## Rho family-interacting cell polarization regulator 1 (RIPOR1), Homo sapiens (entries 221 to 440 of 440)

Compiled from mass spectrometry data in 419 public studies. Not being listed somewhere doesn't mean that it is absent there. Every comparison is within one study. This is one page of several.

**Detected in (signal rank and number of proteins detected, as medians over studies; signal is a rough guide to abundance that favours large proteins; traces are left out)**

* brain [rank 3900 of 6300 (1 study)]
* MAST109 cells [rank 4600 of 8700 (1 study)]
* articular chondrocytes [rank 4300 of 7200 (1 study)]
* iPSC-derived retinal pigment epithelium [rank 4300 of 7600 (1 study)]
* cerebral cortex [rank 3900 of 6100 (2 studies, 3800 to 4000)]
* Huh7 cells (Homo sapiens with Severe acute respiratory syndrome coronavirus 2) [rank 4400 of 7600 (1 study)]
* iPSC-derived cardiomyocytes [rank 4000 of 6400 (2 studies, 3600 to 4500)]
* MM.1S cells [rank 4600 of 8300 (1 study)]
* GSC456 glioblastoma stem cells [rank 4200 of 7000 (1 study)]
* D283 Med cells [rank 5000 of 9600 (1 study)]
* pelvis bone marrow [rank 3800 of 5500 (1 study)]
* MelJuSo cells [rank 4200 of 6700 (1 study)]
* EBC-1 cells [rank 4300 of 7100 (1 study)]
* HEK293 cells [rank 4500 of 7700 (10 studies, middle half 4100 to 5200)]
* A549 cells [rank 4900 of 8700 (4 studies, 3400 to 5500)]
* telencephalic organoids [rank 4000 of 5900 (1 study)]
* tumor [rank 4100 of 6200 (1 study)]
* Caco-2 cells [rank 4400 of 7100 (2 studies, 3800 to 5100)]
* cortical organoids [rank 4100 of 6100 (1 study)]
* Ewing sarcoma cells [rank 4500 of 7300 (1 study)]
* pancreatic islets [rank 4400 of 6900 (1 study)]
* HepG2 cells [rank 4700 of 8000 (6 studies, 2900 to 6000)]
* SET-2 cells [rank 4100 of 5900 (1 study)]
* iPSC-derived midbrain dopaminergic neurons [rank 4400 of 6800 (2 studies)]
* WM239A cells [rank 4500 of 7200 (1 study)]
* PSN1 cells [rank 5000 of 8900 (1 study)]
* cultured cancer cells [rank 4900 of 8300 (1 study)]
* Calu-3 cells (Homo sapiens with Severe acute respiratory syndrome coronavirus 2) [rank 4600 of 7400 (1 study)]
* LNCaP cells [rank 4400 of 6600 (3 studies, 3400 to 4500)]
* KM12 cells [rank 4400 of 6700 (1 study)]
* induced pluripotent stem cells [rank 4800 of 8000 (4 studies, 4100 to 6500)]
* Huh7 cells (Homo sapiens with MERS coronavirus) [rank 4500 of 6900 (1 study)]
* neural stem cells [rank 5000 of 8400 (2 studies, 3800 to 6100)]
* HMy2.C1R cells [rank 4800 of 7700 (1 study)]
* OCI-Ly1 cells [rank 4800 of 7900 (1 study)]
* BE(2)-C cells [rank 4700 of 7400 (1 study)]
* PANC-1 cells [rank 4600 of 7200 (2 studies, 4400 to 4800)]
* SW480 cells [rank 4900 of 7900 (5 studies, 4100 to 5700)]
* JJN-3 cells [rank 5100 of 8400 (1 study)]
* A2780 cells [rank 4800 of 7300 (1 study)]
* HT-29 cells [rank 5400 of 9100 (3 studies, 4900 to 6200)]
* SK-N-BE(2) cells [rank 4900 of 7600 (1 study)]
* colorectal tumor [rank 5700 of 10000 (1 study)]
* HEK293T cells [rank 4800 of 7300 (7 studies, 2800 to 5700)]
* MEL202 R625G-DEG cells [rank 5100 of 7900 (1 study)]
* metastatic pancreatic ductal adenocarcinoma tumor [rank 4800 of 7000 (1 study)]
* hESC-derived organoids [rank 4900 of 7200 (1 study)]
* ovarian tumor [rank 5000 of 7300 (1 study)]
* SNU-C5 cells (Homo sapiens with Escherichia coli) [rank 5600 of 9100 (1 study)]
* Caco-2 cells (Homo sapiens with Severe acute respiratory syndrome coronavirus 2) [rank 5100 of 7400 (1 study)]
* Flp-In 293 cells [rank 5200 of 7700 (1 study)]
* SNU-C5 cells [rank 5400 of 8000 (1 study)]
* A549 cells (Homo sapiens with Influenza A virus) [rank 5700 of 8800 (2 studies, 5600 to 5800)]
* COR-L24 cells [rank 5700 of 8500 (1 study)]
* mobilized peripheral blood CD34+ cells [rank 5700 of 8300 (1 study)]
* T-REx-293 cells [rank 6000 of 8900 (1 study)]
* embryonic stem cells [rank 6200 of 9300 (2 studies, 6100 to 6400)]
* trophectoderm-like cells [rank 6000 of 8600 (1 study)]
* prostate cancer cells [rank 6500 of 9600 (1 study)]
* embryoid bodies [rank 6500 of 9500 (1 study)]

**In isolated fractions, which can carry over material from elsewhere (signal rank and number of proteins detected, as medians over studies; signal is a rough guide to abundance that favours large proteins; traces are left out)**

* JEG-3 cells, extracellular vesicles [rank 300 of 1600 (1 study)]
* fibroblasts, cytosol [rank 760 of 6100 (1 study)]
* fibroblasts, cytosol (Homo sapiens with Murine respirovirus) [rank 770 of 5900 (1 study)]
* fibroblasts, organelles (Homo sapiens with Murine respirovirus) [rank 1500 of 6700 (1 study)]
* fibroblasts, organelles [rank 1700 of 6700 (1 study)]
* cerebral cortex, microvessels [rank 1700 of 6100 (1 study)]
* LAPC-4 cells, extracellular vesicles [rank 1700 of 5600 (1 study)]
* Huh7 cells, cytoplasm [rank 1700 of 5700 (1 study)]

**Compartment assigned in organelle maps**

* cytosol [U2OS cells, NCI-H1975 cells, NCI-H2009 cells, HEK293 cells, SGBS adipocytes, SGBS preadipocytes]
* cytoplasm [MRC-5 cells]

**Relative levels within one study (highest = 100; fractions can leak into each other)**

* pleura cancer cell lines 100, kidney cancer cell lines 76, autonomic ganglia cancer cell lines 43, thyroid cancer cells 41, down to large intestine cancer cell lines 22
* BT-20 cells 100, HCC38 cells 23, SUM149PT cells 22, HCC1419 cells 21, down to CAL-51 cells 14
* MDA-MB-231 cells 100, HCC1937 cells 68, BT-549 cells 59, MDA-MB-468 cells 52, down to HCC1599 cells 36
* liver sinusoidal endothelial cells 100, hepatic stellate cells 31, Kupffer cells 11
* foreskin fibroblasts 100, embryoid bodies 33, induced pluripotent stem cells 22
* foreskin fibroblasts 100, embryoid bodies 43, embryonic stem cells 25
* foreskin fibroblasts 100, embryoid bodies 66, embryonic stem cells 34
* RPMI-8402 cells 100, NALL-1 cells 88, CCRF-CEM cells 62, TANOUE cells 61, down to SEM cells 14
* fractions of trophectoderm stem cells: extracellular vesicles 100, whole 15
* RPE1 cells 100, U2OS cells 66, HCT116 cells 36, HEK293T cells 25
* Huh7 cells 100, PH5CH hepatocytes 96, Hep3B cells 79, SNU-387 cells 67, down to HuH-6 cells 18
* SK-MEL-147 cells 100, NCI-H1975 cells 87, BLM cells 69, A431 cells 65, down to Jurkat cells 10
* SW1990 cells 100, MIA PaCa-2 cells 32, PANC-1 cells 27, Panc 10.05 cells 15, down to HPAC cells 8
* U2OS cells 100, GAMG cells 28, MCF7 cells 21, K562 cells 14, down to Jurkat cells 3
* PH5CM-LTb1 cells 100, PH5CH-LTm cells 94, Huh7 cells 85, PH5CH cells 81, down to Huh-6 cells 15
* JHOC-5 cells 100, ES-2 cells 49, KURAMOCHI cells 39, IGROV1 cells 36, down to A2780 cells 22

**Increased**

* osteogenic induction for 14 days vs growth medium (day 0), mock control cells — human ASC/TERT1 adipose-derived mesenchymal stem cells carrying an empty vector — 1.6× (n=3)
* doxycycline-induced EWSR1-FLI1 knockdown vs untreated — human CHLA-10 Ewing sarcoma cells with doxycycline-inducible EWSR1-FLI1 shRNA — 1.8× (n=3)
* cortical organoids (IDMA medium) vs undifferentiated iPSCs — 10-week cortical organoids differentiated from human induced pluripotent stem cells vs human induced pluripotent stem cells (UCLiOO017-A-1 line) — quantified only in IDMA organoid (n=3)
* cortical organoids (BrainPhys medium) vs undifferentiated iPSCs — 10-week cortical organoids differentiated from human induced pluripotent stem cells vs human induced pluripotent stem cells (UCLiOO017-A-1 line) — quantified only in BrainPhys organoid (n=3)
* embryoid bodies vs iPSCs — embryoid bodies differentiated from human hi12 iPSCs vs human hi12 induced pluripotent stem cells — 1.4× (n=3)
* embryoid body differentiation vs undifferentiated stem cells — embryoid bodies differentiated from human H9 embryonic stem cells vs human H9 embryonic stem cells — 1.6× (n=3)
* embryoid body differentiation vs undifferentiated stem cells — embryoid bodies differentiated from human HS980 embryonic stem cells vs human HS980 embryonic stem cells — 1.9× (n=3)
* TGFB1 (10 ng/mL, 48 h) vs untreated — human HCCLM3 hepatocellular carcinoma cells — 2× (n=3)
* day 11 vs day 7 of culture — human hematopoietic stem cells cultured ex vivo — 9× (n=4)
* Ngn2-induced neurons (18 days) vs hiPSCs — human hiPSC-derived Ngn2-induced neurons vs human hiPSCs — 2.2× (n=2)
* day 1 vs day 0 of neuronal differentiation — H9 human embryonic stem cells differentiating into induced neurons by NGN2 induction — 1.4× (n=2)
* day 2 vs day 0 of neuronal differentiation — H9 human embryonic stem cells differentiating into induced neurons by NGN2 induction — 2.2× (n=2)
* day 4 vs day 0 of neuronal differentiation — H9 human embryonic stem cells differentiating into induced neurons by NGN2 induction — 2.2× (n=2)
* day 6 vs day 0 of neuronal differentiation — H9 human embryonic stem cells differentiating into induced neurons by NGN2 induction — 3.3× (n=2); this study has 3 more such comparisons
* 9 days of differentiation vs undifferentiated iPSCs — human iPSC-derived NGN2-induced glial-free excitatory neurons (igNeurons) differentiated from iPSCs — quantified only in Day 9 (n=3)
* day 40 neurons vs undifferentiated iPSCs — human iPSC-derived NGN2-induced glial-free excitatory neurons (igNeurons) differentiated from iPSCs — quantified only in Day 40 (n=3)
* day 7 of neuronal induction vs undifferentiated iPSCs — human iPSC-derived cells carrying doxycycline-inducible NGN2, cultured feeder-free — 10× (n=3)
* day 14 of neuronal induction vs undifferentiated iPSCs — human iPSC-derived cells carrying doxycycline-inducible NGN2, cultured feeder-free — 10× (n=3)
* day 17 of differentiation vs day 0 — human induced pluripotent stem cells differentiated into keratinocytes in culture — 3.6× (n=5)
* day 3 of neuronal differentiation vs undifferentiated iPSCs — human KOLF2.1J iPSCs differentiated into neurons in culture — 15× (n=5)
* day 7 of neuronal differentiation vs undifferentiated iPSCs — human KOLF2.1J iPSCs differentiated into neurons in culture — 25× (n=5)
* day 10 of neuronal differentiation vs undifferentiated iPSCs — human KOLF2.1J iPSCs differentiated into neurons in culture — 26× (n=5)
* day 14 of neuronal differentiation vs undifferentiated iPSCs — human KOLF2.1J iPSCs differentiated into neurons in culture — 26× (n=5); this study has 2 more such comparisons
* day 5 vs day 3 of doxycycline-induced NGN3 differentiation — human NGN3-inducible iPSC-derived neurons (NGN3m line) differentiated in culture — quantified only in Day 5 (n=3)
* day 4 of differentiation vs day 0 iPSCs — human Ff-I01 iPSCs differentiated into hepatocyte-like cells in 2D culture — 1.9× (n=2)
* day 7 of differentiation vs day 0 iPSCs — human Ff-I01 iPSCs differentiated into hepatocyte-like cells in 2D culture — 2.4× (n=3)
* day 9 of differentiation vs day 0 iPSCs — human Ff-I01 iPSCs differentiated into hepatocyte-like cells in 2D culture — 1.6× (n=3)
* day 11 of differentiation vs day 0 iPSCs — human Ff-I01 iPSCs differentiated into hepatocyte-like cells in 2D culture — 2.1× (n=3); this study has 3 more such comparisons
* chronic BRAF-inhibitor resistant vs parental, both DMSO-treated — human K029A melanoma cells — 1.4× (n=3)
* day 15 of differentiation vs day 0, wild type — human LUHMES cells differentiated towards neurons in culture — 9× (n=3)
* TGF-β1 (10 days) vs untreated — human MCF10A cells — 1.7× (n=2)
* long-term estrogen-deprived (LTED) vs parental, both serum-starved and unstimulated — human MCF7 breast cancer cells — 2.1× (n=3)
* long-term estrogen-deprived (LTED) cells in their own estrogen-free medium vs parental cells in normal medium — human MCF7 breast cancer cells — 1.7× (n=3)
* tamoxifen-resistant (TAMR) cells with 4-hydroxytamoxifen vs parental cells in normal medium — human MCF7 breast cancer cells — 2.1× (n=3)
* long-term estrogen deprivation vs parental regular medium — human MCF7 breast cancer cells — 2.1× (n=3)
* PMA (96 h) vs untreated — human MO3.13 oligodendroglial cell line — 1.6× (n=3)
* PC3 prostate cancer cells vs benign RWPE-1 cells, both in MEM — human PC3 prostate cancer cells vs human RWPE-1 benign prostate epithelial cells — 1.5× (n=3)
* differentiated vs undifferentiated, wild type — human SH-SY5Y neuroblastoma cells — quantified only in Diff WT (n=3)
* FT671 vs DMSO, undifferentiated — human SH-SY5Y neuroblastoma cells — 2.1× (n=3)
* retinoic acid then retinoic acid plus TPA in 10% FBS for 6 days vs undifferentiated — human SH-SY5Y neuroblastoma cells — 2.6× (n=3)
* retinoic acid then retinoic acid plus TPA in 3% FBS for 6 days vs undifferentiated — human SH-SY5Y neuroblastoma cells — 2× (n=3)
* SW620 vs SW480 cells — human SW620 colorectal adenocarcinoma cells vs human SW480 colorectal adenocarcinoma cells — 1.5× (n=3)
* day 60 vs day 40 — intact dorsal forebrain-enriched telencephalic organoids grown from human H9 embryonic stem cells — 1.3× (n=3)
* 100 mM ethanol for 48 h vs untreated — human VL-17A cells (HepG2 derivative overexpressing alcohol dehydrogenase and CYP2E1) — 1.8× (n=5)

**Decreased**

* 6 Gy irradiation (48 h) vs untreated, in PBRM1 knockout cells — human 1BR3-hTERT immortalized fibroblasts — 1.4× (n=2)
* CR-1-31-B (10 nM, 36 h) vs DMSO — human A375 melanoma cells — 2.1× (n=4)
* CR-1-31-B (10 nM, 36 h) vs DMSO — BRAF-inhibitor-resistant human A375R melanoma cells selected with PLX4032 — 1.8× (n=4)
* IFN-beta deltaS13 10x vs mock — human A549 lung epithelial cells carrying an ISG15-promoter Renilla reporter (AIR cells) — 1.5× (n=3)
* HIV-1 and SARS-CoV-2 co-infection vs mock — primary human brain astrocytes cultured from healthy cortical tissue — 1.4× (n=3)
* EBV infection (2 days) vs uninfected — primary B cells isolated from human peripheral blood and cultured — 2.2× (n=3)
* EBV infection (4 days) vs uninfected — primary B cells isolated from human peripheral blood and cultured — 2.7× (n=3)
* EBV infection (7 days) vs uninfected — primary B cells isolated from human peripheral blood and cultured — 2.8× (n=3)
* EBV infection (14 days) vs uninfected — primary B cells isolated from human peripheral blood and cultured — 3× (n=3)
* EBV infection (28 days) vs uninfected — primary B cells isolated from human peripheral blood and cultured — 2.9× (n=3)
* Torin vs DMSO — cultured human cells (FamB set) — 1.3× (n=4)
* orthochromatic stage vs polychromatophilic stage — FACS-sorted erythroid cells from in vitro differentiation of human CD34+ hematopoietic stem and progenitor cells — 1.8× (n=4)
* 5 µM FRB44 vs untreated — patient-derived GNS166 glioma stem cells cultured as adherent neural stem cell cultures — 1.5× (n=4)
* 5 µM FRB56 vs untreated — patient-derived GNS166 glioma stem cells cultured as adherent neural stem cell cultures — 1.7× (n=4)
* auxin-induced UPF1 depletion (18 h) vs DMSO — human HCT116 cells with auxin-inducible degron-tagged UPF1 — 1.5× (n=5)
* narciclasine (24 h) vs DMSO — human HMC3 microglial cells — 1.6× (n=3)
* PSTK knockout vs wild type, both treated with BSO — human HT-1080 cells — quantified only in wild type + BSO (n=5)
* CTL019 CAR-T cells (3 days) vs no CAR-T cells, non-targeting control — human JeKo-1 mantle cell lymphoma cells with CRISPR activation — 2.6× (n=3)
* differentiation day 1 (24 h) vs proliferating myoblasts (day -1) — immortalized human KM155C25 skeletal muscle satellite cells — 1.3× (n=3)
* 10 nM R1881 vs ethanol vehicle — human LNCaP cells grown in charcoal-stripped serum medium — 1.8× (n=3)
* lung tumor vs normal tumor-adjacent tissue — lung tissue of non-small cell lung cancer patients — 1.6× (n=25)
* STARD7 shRNA knockdown vs control shRNA — human MCF7 breast cancer cells — 1.9× (n=3)
* IFN-γ (48 h) vs no IFN-γ, both with PTP4A1 siRNA — human NCI-H1944 lung adenocarcinoma cells — 1.5× (n=3)
* RMC-7977 (24 h) vs DMSO — human PANC-1 pancreatic cancer cells — 1.5× (n=3)
* 500 nM brequinar (7 days) vs DMSO — human PaTu-8902 pancreatic cancer cells — 1.6× (n=3)
* 5 uM brequinar (7 days) vs DMSO — human PaTu-8902 pancreatic cancer cells — 2.2× (n=3)
* diclofenac (6 h) vs untreated — primary human hepatocytes in culture — 1.9× (n=3)
* day 3 vs day 0 of neuronal induction, 2D culture — human ReNcell neural stem cells differentiated into neurons — 1.4× (n=2)
* day 8 vs day 0 of neuronal induction, 2D culture — human ReNcell neural stem cells differentiated into neurons — 1.8× (n=2)
* day 18 vs day 0 of neuronal induction, 2D culture — human ReNcell neural stem cells differentiated into neurons — 1.3× (n=2)
* day 3 vs day 0 of neuronal induction, 3D culture — human ReNcell neural stem cells differentiated into neurons — 1.3× (n=2)
* rosiglitazone vs DMSO (4 days) — in vitro differentiated human SGBS adipocytes — 1.7× (n=4)
* rosiglitazone vs DMSO (8 days) — in vitro differentiated human SGBS adipocytes — 1.8× (n=3)
* 10 µM TBBPS vs DMSO (8 days) — in vitro differentiated human SGBS adipocytes — 1.7× (n=4)
* hypoxia vs normoxia, both at pH 6.4 — human SW1222 colorectal cancer cells — 1.8× (n=3)
* reconditioning with whole blood vs decellularized — tissue-engineered human veins — 1.5× (n=15)

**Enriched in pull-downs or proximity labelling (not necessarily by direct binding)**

* wild-type KRAS PhastID pull-down vs no-bait control — PhastID proximity-labeling streptavidin pull-downs from human A549 cells — 51× (n=3)
* KRAS G12C PhastID pull-down vs no-bait control — PhastID proximity-labeling streptavidin pull-downs from human A549 cells — 42× (n=3)
* KRAS G12D PhastID pull-down vs no-bait control — PhastID proximity-labeling streptavidin pull-downs from human A549 cells — 13× (n=3)
* FLAG-GABARAPL1 pull-down vs control — anti-FLAG pull-downs from human HEK293T cells — quantified only in GABARAPL1 WT (n=2)
* MX2-TurboID fusion vs TurboID released from MX2 (T2A control), no interferon — streptavidin pull-downs of biotinylated proteins from human U87-MG cells expressing doxycycline-induced MX2 constructs with TurboID — quantified only in MX2 -IFN (n=4)

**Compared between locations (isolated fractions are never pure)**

* nucleus vs cytosol, resting cells — Homo sapiens CD4+ T cells — 1.5× lower (n=3)
* membrane/organelle fraction vs cytosol, resting cells — Homo sapiens CD4+ T cells — 2.2× lower (n=3)
* fibroblasts vs iPSCs — Homo sapiens — 4.6× higher (n=3)
* foreskin fibroblasts vs H9 embryonic stem cells — Homo sapiens — 3.8× higher (n=3)
* foreskin fibroblasts vs HS980 embryonic stem cells — Homo sapiens — 2.9× higher (n=3)
* HepG2 cells vs PH5CH hepatocytes — Homo sapiens — 3.9× lower (n=3)
* HLE cells vs PH5CH hepatocytes — Homo sapiens — 1.8× lower (n=3)
* neurites vs somata, wild-type ZNF804A — Homo sapiens iPSC-derived cortical neurons — 1.7× higher (n=5)
* 100,000 g pellet vs 10,000 g pellet — extracellular vesicles from conditioned medium of human Jurkat cells — 1.8× higher (n=3)
* small extracellular vesicles vs cell lysate — human SW480 colorectal cancer cells — quantified only in SW480 sEV (n=3)
* large extracellular vesicles vs cell lysate — human SW480 colorectal cancer cells — quantified only in SW480 lEV (n=3)
* small extracellular vesicles vs cell lysate — human SW620 colorectal cancer cells — quantified only in SW620 sEV (n=3)
* large extracellular vesicles vs cell lysate — human SW620 colorectal cancer cells — quantified only in SW620 lEV (n=3)
* small membrane-bound remnants vs cell lysate — human SW620 colorectal cancer cells — quantified only in SW620 sMB-R (n=3)
* extracellular vesicles vs whole cell lysate — Homo sapiens trophectoderm stem cells — 7.1× higher (n=6)

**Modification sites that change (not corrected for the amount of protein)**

* S1125 phosphorylation (Q6ZS17): 10% serum (10 min) vs untreated — human cardiac myocytes (HCM) in culture — 2.8× higher (n=4)
* S1205 phosphorylation (Q6ZS17): okadaic acid vs untreated — human retinal pigment epithelial cells — 1.5× higher (n=3)
* S171 phosphorylation (Q6ZS17): 30 min anti-IgM stimulation vs unstimulated, both with DMSO solvent — human BL-2 Burkitt lymphoma cells — 2.4× lower (n=2)
* S171 phosphorylation (Q6ZS17): MRTX1257 (24 h) vs DMSO — human NCI-H358 lung cancer cells — 1.4× lower (n=4)
* S171 phosphorylation (Q6ZS17): MRTX1257 (24 h) vs DMSO — human MIA PaCa-2 pancreatic cancer cells — 1.5× lower (n=4)
* S171 phosphorylation (Q6ZS17): okadaic acid vs untreated — human retinal pigment epithelial cells — 1.3× higher (n=3)
* S22 phosphorylation (Q6ZS17): cisplatin for 24 h vs untreated, V5 control cells — human OVCAR5 ovarian cancer cells — 1.8× lower (n=4)
* S330 phosphorylation (Q6ZS17): 30 min anti-IgM stimulation vs unstimulated, both with DMSO solvent — human BL-2 Burkitt lymphoma cells — 1.3× lower (n=2)
* S330 phosphorylation (Q6ZS17): orthochromatic stage vs polychromatophilic stage — FACS-sorted erythroid cells from in vitro differentiation of human CD34+ hematopoietic stem and progenitor cells — 3.6× lower (n=4)
* S330 phosphorylation (Q6ZS17): 10% serum (10 min) vs untreated — human HaCaT cells — 9.8× higher (n=4)
* S334 phosphorylation (Q6ZS17): monkeypox virus infection (24 h) vs mock — human foreskin fibroblast HFF-1 cells — 3.1× higher (n=5)
* S334 phosphorylation (Q6ZS17): 10% serum (10 min) vs untreated — human MIA PaCa-2 cells — 3.3× higher (n=4)
* S334 phosphorylation (Q6ZS17): cisplatin for 24 h vs untreated, V5 control cells — human OVCAR5 ovarian cancer cells — 4.2× higher (n=4)
* S349 phosphorylation (Q6ZS17): cisplatin for 24 h vs untreated, V5-CT45 cells — human OVCAR5 ovarian cancer cells — 2.1× higher (n=4)
* S351 phosphorylation (Q6ZS17): 10% serum (10 min) vs untreated — human cardiac myocytes (HCM) in culture — 1.5× lower (n=4)
* S351 phosphorylation (Q6ZS17): 10% serum (10 min) vs untreated — human ML-1 cells — 1.7× lower (n=4)
* S351 phosphorylation (Q6ZS17): cisplatin for 24 h vs untreated, V5-CT45 cells — human OVCAR5 ovarian cancer cells — 1.7× lower (n=4)
* S351 phosphorylation (Q6ZS17): 2 µM rosiglitazone vs solvent control — differentiated human SGBS adipocytes at day 12 — 5.3× higher (n=4)
* S351 phosphorylation (Q6ZS17): differentiated adipocytes (solvent) vs preadipocytes — differentiated human SGBS adipocytes at day 12 vs human SGBS preadipocytes — 46× lower (n=4)
* S401 phosphorylation (Q6ZS17): HBSS starvation (1 h) vs fed DMEM — human A549 cells — 1.5× lower (n=6)
* S401 phosphorylation (Q6ZS17): 30 min anti-IgM stimulation vs unstimulated, both with DMSO solvent — human BL-2 Burkitt lymphoma cells — 1.7× lower (n=2)
* S401 phosphorylation (Q6ZS17): 10% serum (10 min) vs untreated — human cardiac myocytes (HCM) in culture — 1.6× lower (n=4)
* S401 phosphorylation (Q6ZS17): 10% serum (10 min) vs untreated — human HaCaT cells — 3.8× lower (n=4)
* S45 phosphorylation (Q6ZS17): 10% serum (10 min) vs untreated — human cardiac myocytes (HCM) in culture — 6.4× lower (n=4)
* S732 phosphorylation (Q6ZS17): CT45 siRNA vs control siRNA, untreated — human 59M ovarian cancer cells — 1.5× lower (n=4)
* S732 phosphorylation (Q6ZS17): CT45 siRNA vs control siRNA, carboplatin — human 59M ovarian cancer cells — 2.8× lower (n=4)
* S732 phosphorylation (Q6ZS17): MRTX1257 (24 h) vs DMSO — human NCI-H358 lung cancer cells — 1.4× lower (n=4)
* S732 phosphorylation (Q6ZS17): 10% serum (10 min) vs untreated — human ML-1 cells — 8× lower (n=4)
* T355 phosphorylation (Q6ZS17): 10% serum (10 min) vs untreated — human DLD-1 cells — 2× lower (n=4)
* T355 phosphorylation (Q6ZS17): cisplatin for 24 h vs untreated, V5-CT45 cells — human OVCAR5 ovarian cancer cells — 5.3× higher (n=4)
* T425 phosphorylation (Q6ZS17): 10% serum (10 min) vs untreated — human HaCaT cells — 3.5× lower (n=4)
* T425 phosphorylation (Q6ZS17): 10% serum (10 min) vs untreated — human ML-1 cells — 2.7× lower (n=4)
* T728 phosphorylation (Q6ZS17): 10% serum (10 min) vs untreated — human cardiac myocytes (HCM) in culture — 32× lower (n=4)
* T728 phosphorylation (Q6ZS17): 10% serum (10 min) vs untreated — human ML-1 cells — 7.7× lower (n=4)